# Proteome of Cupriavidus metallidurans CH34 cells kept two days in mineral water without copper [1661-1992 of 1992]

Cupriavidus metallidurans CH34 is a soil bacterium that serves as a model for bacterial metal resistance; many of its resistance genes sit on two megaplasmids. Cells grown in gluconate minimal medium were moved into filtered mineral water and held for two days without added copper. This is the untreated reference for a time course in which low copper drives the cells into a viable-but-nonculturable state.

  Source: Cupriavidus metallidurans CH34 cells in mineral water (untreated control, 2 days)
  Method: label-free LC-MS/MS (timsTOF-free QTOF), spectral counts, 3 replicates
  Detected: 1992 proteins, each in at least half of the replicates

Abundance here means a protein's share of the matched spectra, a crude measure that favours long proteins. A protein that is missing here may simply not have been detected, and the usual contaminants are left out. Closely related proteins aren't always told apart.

| rank | gene | protein name | share (ppm) | found in |
| --- | --- | --- | --- | --- |
| 1661 | Rmet_4571 | DUF1688 family protein | 42 | 3/3 |
| 1662 | Rmet_3540 | DUF2272 domain-containing protein | 42 | 3/3 |
| 1663 | bioB | Biotin synthase | 42 | 3/3 |
| 1664 | Rmet_5304 | Metallophosphoesterase | 42 | 2/3 |
| 1665 | Rmet_4950 | Putative transcriptional regulator, LacI family | 42 | 2/3 |
| 1666 | thyA | Thymidylate synthase | 42 | 3/3 |
| 1667 | cysK | Cysteine synthase A | 42 | 3/3 |
| 1668 | Rmet_1167 | Transcriptional regulator, MerR family | 42 | 3/3 |
| 1669 | Rmet_1397 | Type-4 uracil-DNA glycosylase | 42 | 3/3 |
| 1670 | fkpB | Peptidyl-prolyl cis-trans isomerase | 42 | 3/3 |
| 1671 | cpo | Non-heme chloroperoxidase (Chloride peroxidase) (CPO-F) (Chloroperoxidase F) | 42 | 2/3 |
| 1672 | Rmet_4745 | Short-chain dehydrogenase/reductase SDR | 42 | 2/3 |
| 1673 | copF | p-Type ATPase involved in Cu(I) efflux CopF | 42 | 3/3 |
| 1674 | Rmet_3208 | Putative saccharopine dehydrogenase (NADP+,L-glutamate-forming) | 42 | 3/3 |
| 1675 | Rmet_2022 | Enoyl-CoA hydratase/isomerase | 42 | 2/3 |
| 1676 | cdsA | Phosphatidate cytidylyltransferase | 39 | 2/3 |
| 1677 | yodB | Cytochrome b561 | 38 | 2/3 |
| 1678 | yjgQ | Predicted permease | 38 | 3/3 |
| 1679 | Rmet_3375 | Transcriptional regulator, TetR-family | 38 | 3/3 |
| 1680 | mutL | DNA mismatch repair protein MutL | 38 | 3/3 |
| 1681 | Rmet_1860 | ABC-type transporter, permease component | 38 | 3/3 |
| 1682 | pssA | CDP-diacylglycerol--serine O-phosphatidyltransferase | 38 | 3/3 |
| 1683 | ispE | 4-diphosphocytidyl-2-C-methyl-D-erythritol kinase | 38 | 3/3 |
| 1684 | tolA | TolA-related transport transmembrane protein | 38 | 3/3 |
| 1685 | Rmet_0133 | DUF1775 domain-containing protein | 38 | 3/3 |
| 1686 | Rmet_0102 | Transcriptional regulator, MerR-family | 38 | 3/3 |
| 1687 | Rmet_1598 | ABC-type transporter: periplasmic glycine betaine/choline-binding lipoprotein and permease components transmembrane | 38 | 3/3 |
| 1688 | mobA | Molybdenum cofactor guanylyltransferase | 38 | 3/3 |
| 1689 | Rmet_4110 | Transcriptional regulator, Xre/Cro/CI family | 38 | 3/3 |
| 1690 | Rmet_4833 | DUF1844 domain-containing protein | 37 | 3/3 |
| 1691 | cyoA | Ubiquinol oxidase subunit 2 | 37 | 2/3 |
| 1692 | Rmet_6318 | Uncharacterized protein | 37 | 2/3 |
| 1693 | Rmet_0431 | Uncharacterized protein | 37 | 2/3 |
| 1694 | Rmet_1845 | Putative peptidase, S33 family | 37 | 2/3 |
| 1695 | Rmet_4033 | Putative transcriptional regulator, LysR family | 37 | 2/3 |
| 1696 | rpmC | Large ribosomal subunit protein uL29 | 37 | 2/3 |
| 1697 | Rmet_0308 | Probable glutathione-regulated potassium-efflux system k+/h+ antiporter transmembrane protein Kef-type K+ transport system | 37 | 2/3 |
| 1698 | Rmet_4135 | Lipoprotein | 37 | 3/3 |
| 1699 | lpxH | UDP-2,3-diacylglucosamine hydrolase | 37 | 3/3 |
| 1700 | Rmet_1136 | Major facilitator superfamily (MFS_1) transporter and phospholipid/glycerol acyltransferase | 37 | 3/3 |
| 1701 | arsC3 | Putative arsenate reductase or related protein (Glutaredoxin family) | 37 | 3/3 |
| 1702 | Rmet_5582 | Uncharacterized protein | 37 | 3/3 |
| 1703 | Rmet_1048 | Alpha-E domain-containing protein | 37 | 3/3 |
| 1704 | mdoH | Glucans biosynthesis glucosyltransferase H | 37 | 3/3 |
| 1705 | Rmet_3527 | Ornithine cyclodeaminase | 37 | 3/3 |
| 1706 | Rmet_1795 | Transcriptional regulator, LysR-family | 37 | 3/3 |
| 1707 | Rmet_2753 | Tripartite ATP-independent, C4-dicarboxylate transport system permease DctM large permease component | 37 | 3/3 |
| 1708 | mreC | Cell shape protein MreC | 37 | 3/3 |
| 1709 | tas | Putative oxidoreductase, NADP(H)-dependent aldo-keto reductase | 37 | 3/3 |
| 1710 | Rmet_4923 | Putative thiol-disulfide isomerase/thioredoxin | 37 | 3/3 |
| 1711 | rimO | Ribosomal protein uS12 methylthiotransferase RimO | 37 | 3/3 |
| 1712 | acrR | DNA-binding transcriptional repressor | 37 | 3/3 |
| 1713 | Rmet_4527 | Spermine synthase | 37 | 3/3 |
| 1714 | xseA | Exodeoxyribonuclease 7 large subunit | 37 | 3/3 |
| 1715 | Rmet_1454 | NfeD domain-containing protein | 37 | 3/3 |
| 1716 | Rmet_5905 | Transcriptional regulator, LysR-family | 37 | 3/3 |
| 1717 | Rmet_3853 | HTH-type transcriptional regulator | 37 | 3/3 |
| 1718 | phaP | Phasin (PHA-granule associated protein) | 37 | 3/3 |
| 1719 | Rmet_5918 | Transcriptional regulator, IclR family | 37 | 3/3 |
| 1720 | folP | Dihydropteroate synthase | 37 | 3/3 |
| 1721 | ribF | Riboflavin biosynthesis protein | 37 | 3/3 |
| 1722 | Rmet_1152 | Transcriptional regulator, LuxR family | 37 | 3/3 |
| 1723 | Rmet_5788 | DSBA oxidoreductase | 37 | 3/3 |
| 1724 | Rmet_0902 | Cytokinin riboside 5'-monophosphate phosphoribohydrolase | 37 | 3/3 |
| 1725 | Rmet_5391 | PepSY domain-containing protein | 37 | 3/3 |
| 1726 | Rmet_3211 | Uncharacterized protein | 36 | 2/3 |
| 1727 | Rmet_3511 | ABC-type transporter, ATPase and permease components | 36 | 3/3 |
| 1728 | hutF | Formiminoglutamate deiminase | 36 | 3/3 |
| 1729 | Rmet_4434 | DUF1697 domain-containing protein | 36 | 3/3 |
| 1730 | kdtA | 3-deoxy-D-manno-octulosonic acid transferase | 36 | 3/3 |
| 1731 | Rmet_0674 | General substrate transporter:Major facilitator superfamily MFS_1 | 36 | 3/3 |
| 1732 | Rmet_4765 | Putative inner membrane protein | 36 | 3/3 |
| 1733 | purN | Phosphoribosylglycinamide formyltransferase | 36 | 2/3 |
| 1734 | tniB | NTP-binding protein TniB (Tn6048) | 36 | 3/3 |
| 1735 | Rmet_5797 | Sensor protein QseC | 36 | 3/3 |
| 1736 | uppP | Undecaprenyl-diphosphatase | 36 | 3/3 |
| 1737 | Rmet_3945 | Uncharacterized protein | 36 | 3/3 |
| 1738 | Rmet_0121 | Beta-lactamase-like protein | 35 | 2/3 |
| 1739 | Rmet_4574 | Acyl-CoA dehydrogenase protein | 35 | 2/3 |
| 1740 | Rmet_0909 | DUF3619 family protein | 35 | 2/3 |
| 1741 | Rmet_0560 | Sodium:sulfate symporter transmembrane region | 33 | 2/3 |
| 1742 | coaE | Dephospho-CoA kinase | 33 | 2/3 |
| 1743 | prfA | Peptide chain release factor 1 | 33 | 2/3 |
| 1744 | tauC | Taurine ABC-type transporter, permease component: TauT family | 32 | 2/3 |
| 1745 | Rmet_5189 | VOC domain-containing protein | 32 | 2/3 |
| 1746 | Rmet_5569 | Transcriptional regulator, ArsR family | 32 | 3/3 |
| 1747 | phhS | Sensor protein QseC | 32 | 3/3 |
| 1748 | Rmet_3187 | FUSC-like domain-containing protein | 32 | 3/3 |
| 1749 | Rmet_2638 | Putative ATP-ase | 32 | 2/3 |
| 1750 | Rmet_5934 | BPL/LPL catalytic domain-containing protein | 32 | 2/3 |
| 1751 | Rmet_1023 | Site-specific recombinase Gcr | 32 | 2/3 |
| 1752 | Rmet_3358 | Multi-ubiquitin domain-containing protein | 32 | 2/3 |
| 1753 | Rmet_2634 | Ankyrin repeat harboring signal peptide protein | 31 | 2/3 |
| 1754 | pdxR | Transcriptional regulator with aminotransferase and DNA binding domains (Possibly involved in vitB6 biosynthesis) | 31 | 2/3 |
| 1755 | Rmet_0128 | Ferric uptake regulation protein | 31 | 3/3 |
| 1756 | Rmet_4508 | T3SS_YcgR_PilZN domain-containing protein | 31 | 3/3 |
| 1757 | Rmet_3146 | Transcriptional regulator, MarR-family | 31 | 3/3 |
| 1758 | Rmet_1393 | MFS transporter, DHA2 family | 31 | 3/3 |
| 1759 | Rmet_0702 | Activator of Hsp90 ATPase homologue 1/2-like C-terminal domain-containing protein | 31 | 3/3 |
| 1760 | dnaB | Replicative DNA helicase | 31 | 3/3 |
| 1761 | Rmet_5309 | Histidine kinase | 31 | 3/3 |
| 1762 | Rmet_4672 | Putative transcriptional regulator, CopG-like protein repressor | 31 | 3/3 |
| 1763 | Rmet_5403 | DUF2252 domain-containing protein | 31 | 3/3 |
| 1764 | ihfA | Integration host factor subunit alpha | 31 | 3/3 |
| 1765 | lpxL | Lauroyl/myristoyl acyltransferase | 31 | 3/3 |
| 1766 | Rmet_3443 | N-carbamoyl-L-amino-acid amidohydrolase | 31 | 3/3 |
| 1767 | Rmet_0867 | GGDEF family protein | 31 | 3/3 |
| 1768 | Rmet_0525 | t(6)A37 threonylcarbamoyladenosine biosynthesis protein TsaE | 31 | 3/3 |
| 1769 | pcaB | 3-carboxy-cis,cis-muconate cycloisomerase | 31 | 3/3 |
| 1770 | iscR | Transcriptional regulator of iron sulfur clusterassembly | 31 | 3/3 |
| 1771 | Rmet_5643 | Putative transcriptional regulator, TetR family | 31 | 3/3 |
| 1772 | Rmet_5778 | Porin, Gram-negative type | 31 | 3/3 |
| 1773 | Rmet_0168 | PGDYG protein | 31 | 3/3 |
| 1774 | Rmet_2776 | GCN5-related N-acetyltransferase | 31 | 3/3 |
| 1775 | Rmet_1219 | DUF2384 domain-containing protein | 31 | 3/3 |
| 1776 | soxF | Probable sulfide dehydrogenase flavocytochrome c oxidoreductase protein | 31 | 3/3 |
| 1777 | Rmet_1174 | Histidine kinase | 31 | 3/3 |
| 1778 | Rmet_2916 | Deoxynucleoside kinase | 31 | 3/3 |
| 1779 | dmpC | 2-hydroxymuconic semialdehyde dehydrogenase (HMSD)(Protein belongs to CMGI-2) | 31 | 3/3 |
| 1780 | Rmet_2600 | Regulatory protein, IclR family | 31 | 3/3 |
| 1781 | Rmet_0337 | Putative regulatory protein, IclR family | 31 | 3/3 |
| 1782 | Rmet_0550 | PPK2 domain-containing protein | 31 | 3/3 |
| 1783 | Rmet_2114 | 3'-5' exonuclease | 31 | 3/3 |
| 1784 | Rmet_4893 | Nuclear transport factor 2 family protein | 31 | 3/3 |
| 1785 | copI | Blue (Type 1) copper domain protein, CopI putative oxido-reductase protein involved in Cu(II)/Cu(I) resistance | 31 | 3/3 |
| 1786 | wrbA | Multimeric flavodoxin WrbA | 31 | 3/3 |
| 1787 | glnL | Histidine kinase | 31 | 3/3 |
| 1788 | iscU | Iron-sulfur cluster assembly scaffold protein IscU | 31 | 3/3 |
| 1789 | metXS | Homoserine O-succinyltransferase | 31 | 2/3 |
| 1790 | emrA | Multidrug efflux system (MFS family) | 31 | 2/3 |
| 1791 | alr | Alanine racemase | 31 | 2/3 |
| 1792 | gstF | Glutathione s-transferase transmembrane protein | 30 | 3/3 |
| 1793 | ampG | Muropeptide transporter | 30 | 3/3 |
| 1794 | Rmet_3586 | Putative iron ABC transporter periplasmic solute-binding protein | 30 | 3/3 |
| 1795 | Rmet_2371 | Putative detoxifying sulphurtransferase inner membrane protein | 30 | 3/3 |
| 1796 | rfaC | ADP-heptose:LPS heptosyl transferase I | 30 | 3/3 |
| 1797 | Rmet_1851 | Short-chain dehydrogenase/reductase SDR | 30 | 3/3 |
| 1798 | catD2 | 3-oxoadipate enol-lactonase | 30 | 3/3 |
| 1799 | yjgP | Lipopolysaccharide export system permease protein LptF | 30 | 3/3 |
| 1800 | sdaA | L-serine dehydratase | 30 | 3/3 |
| 1801 | Rmet_1847 | Glutathione S-transferase | 30 | 3/3 |
| 1802 | Rmet_2759 | Lipoprotein | 30 | 3/3 |
| 1803 | fdhB | Formate dehydrogenase iron-sulfur subunit | 30 | 3/3 |
| 1804 | Rmet_1151 | Thioesterase superfamily | 30 | 3/3 |
| 1805 | xthA1 | Exodeoxyribonuclease III | 30 | 3/3 |
| 1806 | mltA | Murein hydrolase A | 30 | 3/3 |
| 1807 | lysR | Transcriptional regulator, LysR-family | 30 | 3/3 |
| 1808 | Rmet_0433 | Nucleoside-diphosphate-sugar pyrophosphorylase | 30 | 3/3 |
| 1809 | zniC | Heavy metal cation tricomponent efflux outer membrane porin ZniC (CzcC-like) | 30 | 2/3 |
| 1810 | recN | DNA repair protein RecN | 30 | 3/3 |
| 1811 | Rmet_4806 | Putative DNA-binding transcriptional regulator, Helix-turn-helix motif | 30 | 3/3 |
| 1812 | pdxA | 4-hydroxythreonine-4-phosphate dehydrogenase | 30 | 3/3 |
| 1813 | uspA2 | Universal stress protein, UspA family (Protein belongs to CMGI-2) | 30 | 3/3 |
| 1814 | Rmet_1402 | Carboxypeptidase regulatory-like domain-containing protein | 30 | 3/3 |
| 1815 | uvrC | UvrABC system protein C | 30 | 3/3 |
| 1816 | prpR | Propionate catabolism activator | 30 | 3/3 |
| 1817 | kdpD | Histidine kinase | 30 | 3/3 |
| 1818 | Rmet_3061 | UDP-N-acetylmuramate--alanine ligase | 30 | 3/3 |
| 1819 | Rmet_5213 | Transcriptional regulator, GntR family | 30 | 3/3 |
| 1820 | truB | tRNA pseudouridine synthase B | 30 | 3/3 |
| 1821 | trmB | tRNA (guanine-N(7)-)-methyltransferase | 30 | 3/3 |
| 1822 | Rmet_2613 | Alkaline phosphatase | 30 | 2/3 |
| 1823 | Rmet_2372 | Putative hydroxyacylglutathione hydrolase | 30 | 2/3 |
| 1824 | Rmet_1032 | Uncharacterized protein | 30 | 2/3 |
| 1825 | dnaE | DNA-directed DNA polymerase | 30 | 2/3 |
| 1826 | Rmet_0838 | PKHD-type hydroxylase Rmet_0838 | 30 | 2/3 |
| 1827 | Rmet_0119 | tRNA_edit domain-containing protein | 30 | 2/3 |
| 1828 | mqo | Probable malate:quinone oxidoreductase | 30 | 2/3 |
| 1829 | Rmet_4873 | Abasic site processing protein | 30 | 2/3 |
| 1830 | Rmet_1697 | Histidine kinase | 26 | 2/3 |
| 1831 | hutG | N-Formylglutamate amidohydrolase | 26 | 2/3 |
| 1832 | hmgA | Homogentisate 1,2-dioxygenase | 26 | 2/3 |
| 1833 | aceK | Isocitrate dehydrogenase kinase/phosphatase | 26 | 2/3 |
| 1834 | Rmet_2287 | DUF305 domain-containing protein | 26 | 2/3 |
| 1835 | Rmet_5244 | Major facilitator superfamily protein | 26 | 2/3 |
| 1836 | Rmet_5901 | AI-2E family transporter | 25 | 3/3 |
| 1837 | Rmet_1848 | Ribulose-5-phosphate 4-epimerase or aldolase | 25 | 3/3 |
| 1838 | gloB | Hydroxyacylglutathione hydrolase | 25 | 3/3 |
| 1839 | priA | Primosomal protein N' | 25 | 3/3 |
| 1840 | Rmet_2435 | Predicted methyltransferase | 25 | 3/3 |
| 1841 | Rmet_2860 | Nucleoside-diphosphate-sugar epimerase | 25 | 3/3 |
| 1842 | pilD | Prepilin leader peptidase/N-methyltransferase | 25 | 3/3 |
| 1843 | Rmet_4353 | Transcriptional regulator, GntR family | 25 | 3/3 |
| 1844 | Rmet_1602 | Glyceraldehyde 3-phosphate dehydrogenase | 25 | 3/3 |
| 1845 | Rmet_5617 | Squalene/phytoene synthase | 25 | 3/3 |
| 1846 | Rmet_2237 | Nucleoside diphosphate hydrolase protein (NUDIX) | 25 | 3/3 |
| 1847 | sbcC | Exonuclease dsDNA SbcC, ATP-dependent, C subunit | 25 | 2/3 |
| 1848 | Rmet_5007 | Cell envelope biogenesis protein TolA | 25 | 2/3 |
| 1849 | cbbJ1 | Triosephosphate isomerase | 25 | 2/3 |
| 1850 | Rmet_1905 | Transcriptional regulator, LacI-family | 25 | 2/3 |
| 1851 | lgt | Phosphatidylglycerol--prolipoprotein diacylglyceryl transferase | 25 | 2/3 |
| 1852 | Rmet_4220 | Alpha/beta hydrolase fold protein | 25 | 2/3 |
| 1853 | Rmet_3640 | Transcriptional regulator, LysR family | 25 | 3/3 |
| 1854 | ureG | Urease accessory protein UreG | 25 | 3/3 |
| 1855 | era | GTPase Era | 25 | 3/3 |
| 1856 | Rmet_2509 | Alanyl-tRNA synthetase | 25 | 3/3 |
| 1857 | Rmet_0683 | Smr protein/MutS2 C-terminal | 25 | 3/3 |
| 1858 | Rmet_2772 | Outer membrane protein | 25 | 3/3 |
| 1859 | lexA | LexA repressor | 25 | 3/3 |
| 1860 | Rmet_6647 | Transcriptional regulator (GntR-family) | 25 | 3/3 |
| 1861 | livF7 | Leucine/isoleucine/valine transporter subunit, ATP-binding component of ABC superfamily | 25 | 3/3 |
| 1862 | Rmet_1630 | Potassium-efflux system protein | 25 | 3/3 |
| 1863 | Rmet_4369 | Major facilitator superfamily MFS_1 | 25 | 3/3 |
| 1864 | cspA | Major cold shock protein | 25 | 3/3 |
| 1865 | Rmet_0947 | Putative acyl dehydratase with a MaoC-like domain | 25 | 3/3 |
| 1866 | Rmet_2339 | DUF6602 domain-containing protein | 25 | 3/3 |
| 1867 | zntA | ZntA, P-type ATPase involved in Zn(II), Cd(II), Tl(I) and Pb(II) resistance | 24 | 3/3 |
| 1868 | garD | Galactarate dehydratase | 24 | 3/3 |
| 1869 | Rmet_2141 | Predicted esterase of the alpha-beta hydrolase superfamily | 24 | 3/3 |
| 1870 | Rmet_2712 | Putative cell surface polysaccharide polymerase/ligase | 24 | 3/3 |
| 1871 | mrdA | Peptidoglycan D,D-transpeptidase MrdA | 24 | 3/3 |
| 1872 | pehR | Polygalacturonase histidine response regulator | 24 | 3/3 |
| 1873 | uspA13 | Universal stress protein UspA family | 24 | 3/3 |
| 1874 | Rmet_5597 | Putative hydrolase of the alpha/beta superfamily | 24 | 3/3 |
| 1875 | Rmet_4691 | Putative permease | 24 | 3/3 |
| 1876 | Rmet_3696 | Peptidase M20 | 24 | 3/3 |
| 1877 | Rmet_2234 | ABC-type transporter, ATPase component | 24 | 3/3 |
| 1878 | nodI | Nod factor export ATP-binding protein I | 24 | 3/3 |
| 1879 | Rmet_5011 | Pyridine nucleotide-disulfide oxidoreductase | 24 | 2/3 |
| 1880 | Rmet_0335 | Putative transglycosylase | 24 | 2/3 |
| 1881 | ompP2 | Outer membrane protein (Porin involved in diffusion of small hydrophilic molecules) | 24 | 2/3 |
| 1882 | Rmet_6076 | Uncharacterized protein | 24 | 2/3 |
| 1883 | Rmet_0384 | Putative transcriptional regulator, TetR/AcrR-family | 24 | 2/3 |
| 1884 | Rmet_0235 | Transmembrane protein | 24 | 2/3 |
| 1885 | otsB | Trehalose 6-phosphate phosphatase | 24 | 2/3 |
| 1886 | Rmet_4613 | Acyl-CoA dehydrogenase-like protein | 24 | 2/3 |
| 1887 | czcC | Cobalt-zinc-cadmium resistance protein CzcC | 24 | 2/3 |
| 1888 | Rmet_2490 | Putative citrate lyase beta subunit (CitE) | 24 | 2/3 |
| 1889 | Rmet_1308 | Alcohol dehydrogenase GroES-like protein (Belongs to CMGI-2) | 24 | 2/3 |
| 1890 | phnD | Phosphonate/organophosphate ester transporter subunit periplasmic binding component of ABC superfamily | 24 | 2/3 |
| 1891 | Rmet_0368 | Histidine triad (HIT) protein | 24 | 2/3 |
| 1892 | Rmet_5100 | Transcriptional regulator, GntR family | 24 | 2/3 |
| 1893 | acpA | Putative acid phosphatase protein | 24 | 2/3 |
| 1894 | Rmet_4516 | Two component transcriptional regulator, LuxR family | 24 | 2/3 |
| 1895 | ybiC | Hydroxyacid dehydrogenase | 24 | 2/3 |
| 1896 | pelC | Uncharacterized protein | 23 | 2/3 |
| 1897 | Rmet_0816 | MAPEG family protein | 23 | 2/3 |
| 1898 | Rmet_1744 | Putative Acyl-CoA synthetase (AMP-forming)/AMP-acid ligase II | 23 | 2/3 |
| 1899 | acrB3 | Cation/multidrug efflux pump RND family | 23 | 2/3 |
| 1900 | Rmet_3848 | Putative 3-demethylubiquinone-9 3-methyltransferase | 23 | 2/3 |
| 1901 | Rmet_0062 | Putative allophanate hydrolase subunit 1 | 23 | 2/3 |
| 1902 | Rmet_3014 | VIT family protein | 19 | 2/3 |
| 1903 | mraY | Phospho-N-acetylmuramoyl-pentapeptide-transferase | 19 | 2/3 |
| 1904 | Rmet_1067 | Class I SAM-dependent methyltransferase | 19 | 2/3 |
| 1905 | Rmet_1394 | Acyl-CoA-binding protein | 19 | 2/3 |
| 1906 | Rmet_5470 | Transcriptional regulator, GntR family | 19 | 2/3 |
| 1907 | Rmet_4971 | Putative carbamoyl-phosphate synthase L chain, ATP-binding | 19 | 2/3 |
| 1908 | Rmet_3972 | Putative chemotaxis signal transduction protein (CheW) | 19 | 2/3 |
| 1909 | Rmet_5085 | Transcriptional regulator, XRE family with cupin sensor domain | 19 | 2/3 |
| 1910 | Rmet_0048 | Lipoprotein membrane protein | 19 | 2/3 |
| 1911 | Rmet_0268 | Cytochrome C oxidase subunit I | 19 | 2/3 |
| 1912 | Rmet_0312 | Putative transporter | 19 | 2/3 |
| 1913 | livG9 | ABC-type transporter, ATP-binding protein (LivG-like) | 19 | 2/3 |
| 1914 | Rmet_1062 | Hydrolase, alpha/beta fold family | 19 | 2/3 |
| 1915 | mutM | Formamidopyrimidine-DNA glycosylase | 19 | 2/3 |
| 1916 | Rmet_3055 | Putative TonB-like protein | 19 | 2/3 |
| 1917 | Rmet_0946 | Putative acyl dehydratase with a MaoC-like domain | 19 | 2/3 |
| 1918 | Rmet_5794 | Transcriptional regulator, GntR family (HTH:Aminotransferase) | 19 | 2/3 |
| 1919 | Rmet_1925 | Uncharacterized protein | 19 | 2/3 |
| 1920 | yliD | Putative peptide transporter permease subunit: membrane component of ABC superfamily | 19 | 2/3 |
| 1921 | Rmet_5432 | Acetyl-CoA acetyltransferase | 19 | 2/3 |
| 1922 | Rmet_2214 | Chromosome partitioning protein ParB | 19 | 2/3 |
| 1923 | Rmet_4027 | Proline iminopeptidase | 19 | 2/3 |
| 1924 | Rmet_2575 | Ste24 endopeptidase | 19 | 3/3 |
| 1925 | aroK | Shikimate kinase | 19 | 3/3 |
| 1926 | Rmet_3186 | ABC-type transporter, ATPase component | 19 | 3/3 |
| 1927 | Rmet_5393 | Histidine kinase | 19 | 3/3 |
| 1928 | Rmet_5087 | Microcystinase C | 19 | 3/3 |
| 1929 | Rmet_4439 | N-acyl-D-amino-acid deacylase | 19 | 3/3 |
| 1930 | Rmet_2585 | Acetate CoA-transferase YdiF | 19 | 3/3 |
| 1931 | Rmet_0294 | Putative GTPase | 19 | 3/3 |
| 1932 | livM2 | Leucine/isoleucine/valine transporter subunit, membrane component of ABC superfamily | 19 | 3/3 |
| 1933 | grxC | Glutaredoxin | 19 | 3/3 |
| 1934 | Rmet_2133 | Major surface protein 3 | 19 | 3/3 |
| 1935 | Rmet_5199 | Fumarylacetoacetate (FAA) hydrolase | 19 | 3/3 |
| 1936 | Rmet_1846 | SDR family oxidoreductase | 19 | 3/3 |
| 1937 | czcR | Transcriptional activator protein CzcR | 19 | 3/3 |
| 1938 | Rmet_1943 | Cation/multidrug efflux system, mebrane-fusion component (Modular protein) (RND family) | 19 | 3/3 |
| 1939 | birA | Biotin--[biotin carboxyl-carrier protein] ligase | 19 | 3/3 |
| 1940 | Rmet_4312 | Transcriptional regulator, BadM/Rrf2 family | 19 | 3/3 |
| 1941 | mgsA | Methylglyoxal synthase | 19 | 3/3 |
| 1942 | Rmet_5103 | Putative deaminase-reductase (RibD domain) | 19 | 3/3 |
| 1943 | Rmet_2272 | UPF0114 protein Rmet_2272 | 19 | 3/3 |
| 1944 | lnt | Apolipoprotein N-acyltransferase | 19 | 3/3 |
| 1945 | Rmet_2104 | Ancillary SecYEG translocon subunit | 19 | 3/3 |
| 1946 | Rmet_0155 | Lauroyl/myristoyl acyltransferase | 19 | 3/3 |
| 1947 | cyoB | Cytochrome o ubiquinol oxidase subunit I | 19 | 3/3 |
| 1948 | Rmet_4653 | Putative metal-dependent amidohydrolase with the TIM-barrel fold | 19 | 3/3 |
| 1949 | Rmet_0978 | UPF0246 protein Rmet_0978 | 19 | 3/3 |
| 1950 | Rmet_2516 | ABC-type transporter, ATPase and permease component | 19 | 3/3 |
| 1951 | Rmet_5231 | HTH marR-type domain-containing protein | 19 | 3/3 |
| 1952 | Rmet_1225 | Alpha/beta hydrolase fold protein | 19 | 3/3 |
| 1953 | dppD1 | Putative peptide transport fused subunits of ABC superfamily: ATP-binding components | 19 | 3/3 |
| 1954 | dsbG | Thiol:disulfide interchange protein | 19 | 3/3 |
| 1955 | Rmet_5614 | CDP-diacylglycerol phosphatidylhydrolase | 19 | 3/3 |
| 1956 | tnpR | Serine-based site-specific recombinase activity TnpR (Resolvase) Tn6050 | 19 | 3/3 |
| 1957 | Rmet_0747 | Putative soluble quinoprotein glucose/sorbosone dehydrogenase | 19 | 3/3 |
| 1958 | Rmet_4188 | Transcriptional regulator, TetR family | 19 | 3/3 |
| 1959 | Rmet_5353 | Putative_PNPOx domain-containing protein | 19 | 3/3 |
| 1960 | hlyB | Hemolysin activator translocator | 19 | 3/3 |
| 1961 | tam | Trans-aconitate methyltransferase | 19 | 3/3 |
| 1962 | soxR | Transcriptional activator for superoxide response Fe-S center for redox-sensing (MerR family) | 19 | 3/3 |
| 1963 | Rmet_2199 | Acyl-CoA dehydrogenase-like protein | 19 | 3/3 |
| 1964 | Rmet_4261 | Transcriptional regulator, LysR family | 19 | 3/3 |
| 1965 | Rmet_0083 | DUF3108 domain-containing protein | 19 | 3/3 |
| 1966 | dppB1 | Putative peptide transporter permease subunit: membrane component of ABC superfamily | 19 | 3/3 |
| 1967 | xdhB | Xanthine dehydrogenase, subunit B | 19 | 3/3 |
| 1968 | Rmet_0244 | Phosphotransferase system, fructose-specific component IIA | 19 | 3/3 |
| 1969 | Rmet_2166 | 7-cyano-7-deazaguanine synthase | 18 | 2/3 |
| 1970 | Rmet_4519 | Exonuclease/RNA metabolizing enzyme, metallo-beta-lactamase family | 18 | 2/3 |
| 1971 | sqhC | Squalene-hopene cyclase | 18 | 2/3 |
| 1972 | dgkA | Diacylglycerol kinase | 18 | 2/3 |
| 1973 | trmJ | tRNA (cytidine/uridine-2'-O-)-methyltransferase TrmJ | 18 | 2/3 |
| 1974 | tatC | Sec-independent protein translocase protein TatC | 18 | 2/3 |
| 1975 | hemN | Coproporphyrinogen-III oxidase | 18 | 2/3 |
| 1976 | arnT | 4-Amino-4-deoxy-L-arabinose transferase or related glycosyltransferase of PMT family | 18 | 2/3 |
| 1977 | Rmet_4603 | Transcriptional regulator, GntR family | 18 | 2/3 |
| 1978 | ycaJ | Replication-associated recombination protein A | 18 | 2/3 |
| 1979 | hutC | Histidine utilization repressor (Transcriptional regulator, GntR family) | 18 | 2/3 |
| 1980 | Rmet_4345 | Uncharacterized protein | 18 | 2/3 |
| 1981 | Rmet_2411 | EF-P arginine rhamnosyltransferase | 18 | 2/3 |
| 1982 | ftsZ | Cell division protein FtsZ | 18 | 2/3 |
| 1983 | Rmet_5895 | L-carnitine dehydratase/bile acid-inducible protein F | 18 | 2/3 |
| 1984 | dacB | D-Alanyl-D-alanine carboxypeptidase, S13 family | 18 | 2/3 |
| 1985 | rlmD | 23S rRNA (uracil(1939)-C(5))-methyltransferase RlmD | 18 | 2/3 |
| 1986 | Rmet_4954 | Transcriptional regulator, GntR family, aminotransferase related | 18 | 2/3 |
| 1987 | Rmet_4906 | Putative dioxygenase/Glyoxalase, bleomycin resistance protein | 18 | 2/3 |
| 1988 | ubiX | Flavin prenyltransferase UbiX | 18 | 2/3 |
| 1989 | Rmet_0460 | Pyridoxal-dependent decarboxylase | 18 | 2/3 |
| 1990 | phnA | Alkylphosphonate utilization operon protein PhnA | 18 | 2/3 |
| 1991 | Rmet_0413 | Polymer-forming cytoskeletal protein | 18 | 2/3 |
| 1992 | uppS | Isoprenyl transferase | 18 | 2/3 |